**Serpin family A member 3 (SERPINA3) in Equus caballus**

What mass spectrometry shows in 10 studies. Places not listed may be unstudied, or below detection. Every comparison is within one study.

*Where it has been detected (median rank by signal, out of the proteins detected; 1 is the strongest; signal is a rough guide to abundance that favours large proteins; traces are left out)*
* synovial fluid: #84 of 420 (2 studies, 78 to 91)
* seminal plasma: #130 of 550 (1 study)
* peritoneal fluid: #56 of 100 (1 study)
* common digital extensor tendon: #380 of 3800 (1 study)
* blood plasma: #74 of 130 (1 study)
* deep digital flexor tendon: #420 of 3900 (1 study)
* superficial digital flexor tendon: #540 of 4600 (1 study)
* right atrium: #1100 of 3900 (2 studies, 770 to 1500)
* left atrium: #1100 of 3800 (2 studies, 820 to 1500)
* right ventricle: #1500 of 4600 (1 study)
* articular cartilage: #1400 of 3000 (1 study)
* left ventricle: #1600 of 3600 (2 studies, 1200 to 2000)

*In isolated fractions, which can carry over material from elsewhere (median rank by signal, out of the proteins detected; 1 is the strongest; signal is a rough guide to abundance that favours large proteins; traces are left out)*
* blood plasma, depleted of abundant proteins: #62 of 930 (1 study)
* synovial fluid, depleted of abundant proteins: #63 of 280 (1 study)